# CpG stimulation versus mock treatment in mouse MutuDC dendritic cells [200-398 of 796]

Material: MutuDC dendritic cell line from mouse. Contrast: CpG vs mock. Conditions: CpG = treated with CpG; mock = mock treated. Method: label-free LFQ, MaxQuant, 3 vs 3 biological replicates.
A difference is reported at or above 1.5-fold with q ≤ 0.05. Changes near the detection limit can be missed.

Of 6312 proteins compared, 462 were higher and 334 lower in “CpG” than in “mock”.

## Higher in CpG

| Gene name | Name | Factor | Replicates agreeing |
| --- | --- | --- | --- |
| Themis2 | Protein THEMIS2 | 4.7× | 3/3 |
| Hspa1a/Hspa1b | Heat shock 70 kDa protein 1A | 4.6× | 3/3 |
| Trim30a | Tripartite motif-containing protein 30A | 4.5× | 3/3 |
| Samtor | S-adenosylmethionine sensor upstream of mTORC1 | 4.5× | 3/3 |
| Suco | SUN domain-containing ossification factor | 4.3× | 2/2 |
| Dck | Deoxycytidine kinase | 4.3× | 3/3 |
| Ehd1 | EH domain-containing protein 1 | 4.3× | 3/3 |
| Oasl1 | 2'-5'-oligoadenylate synthase-like protein 1 | 4.1× | 3/3 |
| Skap2 | Src kinase-associated phosphoprotein 2 | 4× | 3/3 |
| Sbno2 | Protein strawberry notch homolog 2 | 4× | 3/3 |
| Fyco1 | FYVE and coiled-coil domain-containing protein 1 | 3.9× | 3/3 |
| Asrgl1 | Isoaspartyl peptidase/L-asparaginase | 3.9× | 3/3 |
| Arhgap22 | Rho GTPase-activating protein 22 | 3.9× | 3/3 |
| Pyhin1 | Pyrin and HIN domain-containing protein 1 | 3.9× | 3/3 |
| Jak2 | Tyrosine-protein kinase JAK2 | 3.9× | 3/3 |
| Swap70 | Switch-associated protein 70 | 3.8× | 3/3 |
| Bclaf3 | BCLAF1 and THRAP3 family member 3 | 3.8× | 3/3 |
| Etv3 | ETS translocation variant 3 | 3.8× | 3/3 |
| Sh3bp4 | SH3 domain-binding protein 4 | 3.8× | 3/3 |
| Maff | Transcription factor MafF | 3.7× | 3/3 |
| Rassf4 | Ras association domain-containing protein 4 | 3.7× | 3/3 |
| Ppfibp2 | Liprin-beta-2 | 3.7× | 3/3 |
| Stat5a | Signal transducer and activator of transcription 5A | 3.7× | 3/3 |
| Ifi204 | Interferon-activable protein 204 | 3.6× | 3/3 |
| Etv6 | Transcription factor ETV6 | 3.6× | 3/3 |
| Cdk18 | Cyclin-dependent kinase 18 | 3.6× | 3/3 |
| Bahd1 | Bromo adjacent homology domain-containing 1 protein | 3.6× | 3/3 |
| Tspyl1 | Testis-specific Y-encoded-like protein 1 | 3.6× | 3/3 |
| Itga5 | Integrin alpha-5 | 3.5× | 3/3 |
| Stard5 | StAR-related lipid transfer protein 5 | 3.4× | 3/3 |
| Nt5c3a | Cytosolic 5'-nucleotidase 3A | 3.4× | 3/3 |
| Nfkb2 | Nuclear factor NF-kappa-B p100 subunit | 3.4× | 3/3 |
| Nmes1 | Normal mucosa of esophagus-specific gene 1 protein | 3.4× | 2/2 |
| Fbxo28 | F-box only protein 28 | 3.4× | 3/3 |
| Nadk | NAD kinase | 3.4× | 3/3 |
| Flot1 | Flotillin-1 | 3.4× | 3/3 |
| Sqstm1 | Sequestosome-1 | 3.4× | 3/3 |
| Klk1b16 | Kallikrein 1-related peptidase b16 | 3.3× | 3/3 |
| Dcaf1 | DDB1- and CUL4-associated factor 1 | 3.3× | 3/3 |
| Trim14 | Tripartite motif-containing protein 14 | 3.3× | 3/3 |
| Cdkn2a | Tumor suppressor ARF | 3.3× | 3/3 |
| Ikzf1 | DNA-binding protein Ikaros | 3.2× | 3/3 |
| Stk39 | STE20/SPS1-related proline-alanine-rich protein kinase | 3.2× | 3/3 |
| Hmox1 | Heme oxygenase 1 | 3.2× | 3/3 |
| Bst2 | Bone marrow stromal antigen 2 | 3.2× | 3/3 |
| Stap1 | Signal-transducing adaptor protein 1 | 3.2× | 3/3 |
| Ripk2 | Receptor-interacting serine/threonine-protein kinase 2 | 3.1× | 3/3 |
| Chd7 | Chromodomain-helicase-DNA-binding protein 7 | 3.1× | 3/3 |
| Arhgap26 | Rho GTPase-activating protein 26 | 3.1× | 3/3 |
| Timd4 | T-cell immunoglobulin and mucin domain-containing protein 4 | 3.1× | 3/3 |
| Akap13 | A-kinase anchor protein 13 | 3.1× | 3/3 |
| Sipa1l1 | Signal-induced proliferation-associated 1-like protein 1 | 3× | 3/3 |
| Nfat5 | Nuclear factor of activated T-cells 5 | 3× | 3/3 |
| Fbxo38 | F-box only protein 38 | 3× | 3/3 |
| Grk3 | G protein-coupled receptor kinase 3 | 3× | 3/3 |
| Tmem106a | Transmembrane protein 106A | 2.9× | 3/3 |
| Icam1 | Intercellular adhesion molecule 1 | 2.9× | 3/3 |
| Mov10 | Putative helicase MOV-10 | 2.9× | 3/3 |
| Lig4 | DNA ligase 4 | 2.9× | 3/3 |
| Il10rb | Interleukin-10 receptor subunit beta | 2.9× | 3/3 |
| St3gal1 | CMP-N-acetylneuraminate-beta-galactosamide-alpha-2,3-sialyltransferase 1 | 2.8× | 3/3 |
| Tle3 | Transducin-like enhancer protein 3 | 2.8× | 3/3 |
| Tdrd7 | Tudor domain-containing protein 7 | 2.8× | 3/3 |
| Parp9 | Protein mono-ADP-ribosyltransferase PARP9 | 2.8× | 3/3 |
| Ifi203 | Interferon-activable protein 203 | 2.8× | 3/3 |
| Usp42 | Ubiquitin carboxyl-terminal hydrolase 42 | 2.8× | 3/3 |
| Sowahc | Ankyrin repeat domain-containing protein SOWAHC | 2.8× | 3/3 |
| Fth1 | Ferritin heavy chain | 2.8× | 3/3 |
| Oas3 | 2'-5'-oligoadenylate synthase 3 | 2.8× | 3/3 |
| Pkib | cAMP-dependent protein kinase inhibitor beta | 2.7× | 3/3 |
| Bcl2l14 | Apoptosis facilitator Bcl-2-like protein 14 | 2.7× | 3/3 |
| Arhgef40 | Rho guanine nucleotide exchange factor 40 | 2.7× | 3/3 |
| Ext1 | Exostosin-1 | 2.7× | 3/3 |
| Hmgcr | 3-hydroxy-3-methylglutaryl-coenzyme A reductase | 2.7× | 3/3 |
| Myo1g | Unconventional myosin-Ig | 2.7× | 3/3 |
| Hsd17b11 | Estradiol 17-beta-dehydrogenase 11 | 2.7× | 3/3 |

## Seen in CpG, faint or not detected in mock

| Gene name | Protein | Replicates detected |
| --- | --- | --- |
| Tdg | G/T mismatch-specific thymine DNA glycosylase | 3/3 |
| Ets2 | Protein C-ets-2 | 3/3 |
| Kdm6b | Lysine-specific demethylase 6B | 3/3 |
| Hivep1 | Zinc finger protein 40 | 3/3 |
| Birc3 | Baculoviral IAP repeat-containing protein 3 | 3/3 |
| Tnfrsf9 | Tumor necrosis factor receptor superfamily member 9 | 3/3 |
| Plxnc1 | Plexin-C1 | 3/3 |
| Gstt1 | Glutathione S-transferase theta-1 | 3/3 |
| Cdkn1a | Cyclin-dependent kinase inhibitor 1 | 3/3 |
| Ccr7 | C-C chemokine receptor type 7 | 3/3 |
| Notch1 | Neurogenic locus notch homolog protein 1 | 3/3 |
| Ccne1 | G1/S-specific cyclin-E1 | 3/3 |
| Nr4a1 | Nuclear receptor subfamily 4 group A member 1 | 3/3 |
| Slfn8 | Schlafen family member 8 | 3/3 |
| Tank | TRAF family member-associated NF-kappa-B activator | 3/3 |
| Sema7a | Semaphorin-7A | 3/3 |
| Susd6 | Sushi domain-containing protein 6 | 3/3 |
| Herc6 | E3 ISG15--protein ligase Herc6 | 3/3 |
| Hcar2 | Hydroxycarboxylic acid receptor 2 | 3/3 |
| Pim1 | Serine/threonine-protein kinase pim-1 | 3/3 |
| Tlr1 | Toll-like receptor 1 | 3/3 |
| Il6 | Interleukin-6 | 3/3 |
| Arid5a | AT-rich interactive domain-containing protein 5A | 3/3 |
| Ggt1 | Glutathione hydrolase 1 proenzyme | 3/3 |
| Batf2 | Basic leucine zipper transcriptional factor ATF-like 2 | 3/3 |
| Sec14l1 | SEC14-like protein 1 | 3/3 |
| Rnf149 | E3 ubiquitin-protein ligase RNF149 | 3/3 |
| Cdc42ep2 | Cdc42 effector protein 2 | 3/3 |
| Abtb2 | Ankyrin repeat and BTB/POZ domain-containing protein 2 | 3/3 |
| Ell2 | RNA polymerase II elongation factor ELL2 | 3/3 |
| Casp4 | Caspase-4 | 3/3 |
| Ggta1 | N-acetyllactosaminide alpha-1,3-galactosyltransferase | 3/3 |
| C3ar1 | C3a anaphylatoxin chemotactic receptor | 3/3 |
| Snx16 | Sorting nexin-16 | 3/3 |
| Rtp4 | Receptor-transporting protein 4 | 3/3 |
| Nudt17 | m7GpppN-mRNA hydrolase NUDT17 | 3/3 |
| Leng9 | Leukocyte receptor cluster member 9 | 3/3 |
| Sirpa | Tyrosine-protein phosphatase non-receptor type substrate 1 | 3/3 |
| Cxcl2 | C-X-C motif chemokine 2 | 3/3 |
| Trim44 | Tripartite motif-containing protein 44 | 3/3 |
| Slamf8 | SLAM family member 8 | 3/3 |
| Daam1 | Disheveled-associated activator of morphogenesis 1 | 3/3 |
| Per1 | Period circadian protein homolog 1 | 3/3 |
| Nod2 | Nucleotide-binding oligomerization domain-containing protein 2 | 3/3 |
| Lrp10 | Low-density lipoprotein receptor-related protein 10 | 3/3 |
| Oxnad1 | Oxidoreductase NAD-binding domain-containing protein 1 | 3/3 |
| Nrros | Transforming growth factor beta activator LRRC33 | 3/3 |

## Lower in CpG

| Gene name | Description | Factor | Replicates agreeing |
| --- | --- | --- | --- |
| Sema4d | Semaphorin-4D | 3.1× | 3/3 |
| Rwdd1 | RWD domain-containing protein 1 | 3.1× | 3/3 |
| Sh2d3c | SH2 domain-containing protein 3C | 3.1× | 3/3 |
| Prc1 | Protein regulator of cytokinesis 1 | 3.1× | 3/3 |
| Racgap1 | Rac GTPase-activating protein 1 | 3× | 3/3 |
| Ska1 | SKA complex subunit 1 | 3× | 3/3 |
| Ube2c | Ubiquitin-conjugating enzyme E2 C | 2.9× | 3/3 |
| Znf385a | Zinc finger protein 385A | 2.9× | 3/3 |
| Mmp9 | Matrix metalloproteinase-9 | 2.9× | 3/3 |
| Rrm2 | Ribonucleoside-diphosphate reductase subunit M2 | 2.9× | 3/3 |
| Lbh | Protein LBH | 2.9× | 3/3 |
| Ifngr1 | Interferon gamma receptor 1 | 2.8× | 2/2 |
| Plin2 | Perilipin-2 | 2.8× | 3/3 |
| Cdca2 | Cell division cycle-associated protein 2 | 2.7× | 3/3 |
| Fam234b | Protein FAM234B | 2.7× | 2/2 |
| Naaa | N-acylethanolamine-hydrolyzing acid amidase | 2.7× | 3/3 |
| Itgax | Integrin alpha-X | 2.7× | 3/3 |
| Plekhg3 | Pleckstrin homology domain-containing family G member 3 | 2.7× | 3/3 |
| Pdxp | Chronophin | 2.6× | 3/3 |
| Flna | Filamin-A | 2.6× | 3/3 |
| Nav1 | Neuron navigator 1 | 2.6× | 3/3 |
| Cdca5 | Sororin | 2.6× | 3/3 |
| Zfp36l2 | mRNA decay activator protein ZFP36L2 | 2.6× | 3/3 |
| Adcy7 | Adenylate cyclase type 7 | 2.6× | 3/3 |
| Plk1 | Serine/threonine-protein kinase PLK1 | 2.6× | 3/3 |
| Nuf2 | Kinetochore protein Nuf2 | 2.6× | 3/3 |
| Fam111a | Serine protease FAM111A | 2.6× | 3/3 |
| Ppm1m | Protein phosphatase 1M | 2.6× | 3/3 |
| Nectin1 | Nectin-1 | 2.6× | 2/2 |
| Rnf166 | E3 ubiquitin-protein ligase RNF166 | 2.6× | 3/3 |
| Rad54l | DNA repair and recombination protein RAD54-like | 2.6× | 3/3 |
| Cenph | Centromere protein H | 2.5× | 2/2 |
| Xlr | X-linked lymphocyte-regulated protein PM1 | 2.5× | 2/2 |
| Mfge8 | Lactadherin | 2.5× | 3/3 |
| Hmces | Abasic site processing protein HMCES | 2.5× | 3/3 |
| Rusc1 | AP-4 complex accessory subunit RUSC1 | 2.5× | 3/3 |
| Asf1b | Histone chaperone ASF1B | 2.5× | 3/3 |
| Fcgrt | IgG receptor FcRn large subunit p51 | 2.5× | 3/3 |
| Cd84 | SLAM family member 5 | 2.5× | 3/3 |
| Lrrc1 | Leucine-rich repeat-containing protein 1 | 2.5× | 3/3 |
| Man2b1 | Lysosomal alpha-mannosidase | 2.4× | 3/3 |
| Alpl | Alkaline phosphatase, tissue-nonspecific isozyme | 2.4× | 3/3 |
| Vps8 | Vacuolar protein sorting-associated protein 8 homolog | 2.4× | 3/3 |
| Tceanc2 | Transcription elongation factor A N-terminal and central domain-containing protein 2 | 2.4× | 3/3 |
| Orc6 | Origin recognition complex subunit 6 | 2.4× | 3/3 |
| Fgd3 | FYVE, RhoGEF and PH domain-containing protein 3 | 2.4× | 3/3 |
| Wdr62 | WD repeat-containing protein 62 | 2.4× | 3/3 |
| Mtmr4 | Phosphatidylinositol-3,5-bisphosphate 3-phosphatase MTMR4 | 2.4× | 3/3 |
| Cfp | Properdin | 2.4× | 3/3 |
| Vps13b | Intermembrane lipid transfer protein VPS13B | 2.4× | 2/2 |
| Hmmr | Hyaluronan mediated motility receptor | 2.4× | 3/3 |
| Igf2r | Cation-independent mannose-6-phosphate receptor | 2.4× | 3/3 |
| Znf319 | Zinc finger protein 319 | 2.4× | 2/2 |
| Cadm1 | Cell adhesion molecule 1 | 2.4× | 3/3 |
| Sh2b3 | SH2B adapter protein 3 | 2.4× | 3/3 |
| Dna2 | DNA replication ATP-dependent helicase/nuclease DNA2 | 2.3× | 3/3 |
| Mis18a | Protein Mis18-alpha | 2.3× | 3/3 |
| Msrb3 | Methionine-R-sulfoxide reductase B3, mitochondrial | 2.3× | 3/3 |
| Cdkn2d | Cyclin-dependent kinase 4 inhibitor D | 2.3× | 3/3 |
| Skp2 | S-phase kinase-associated protein 2 | 2.3× | 3/3 |
| Slc39a10 | Zinc transporter ZIP10 | 2.3× | 3/3 |
| Fxyd5 | FXYD domain-containing ion transport regulator 5 | 2.3× | 2/2 |
| Usp1 | Ubiquitin carboxyl-terminal hydrolase 1 | 2.3× | 3/3 |
| Eif2ak3 | Eukaryotic translation initiation factor 2-alpha kinase 3 | 2.3× | 3/3 |
| Brca2 | Breast cancer type 2 susceptibility protein homolog | 2.3× | 3/3 |
| Suv39h1 | Histone-lysine N-methyltransferase SUV39H1 | 2.2× | 3/3 |
| Naga | Alpha-N-acetylgalactosaminidase | 2.2× | 3/3 |
| Gm2a | Ganglioside GM2 activator | 2.2× | 3/3 |
| Fuca2 | Plasma alpha-L-fucosidase | 2.2× | 3/3 |
| Gnl3l | Guanine nucleotide-binding protein-like 3-like protein | 2.2× | 3/3 |
| Plekha7 | Pleckstrin homology domain-containing family A member 7 | 2.2× | 2/2 |
| Syce2 | Synaptonemal complex central element protein 2 | 2.2× | 2/2 |
| Nfkbib | NF-kappa-B inhibitor beta | 2.2× | 3/3 |
| Cgref1 | Cell growth regulator with EF hand domain protein 1 | 2.2× | 3/3 |
| Q3UE31 | Uncharacterized protein KIAA0930 homolog | 2.2× | 3/3 |
| Dapk1 | Death-associated protein kinase 1 | 2.2× | 3/3 |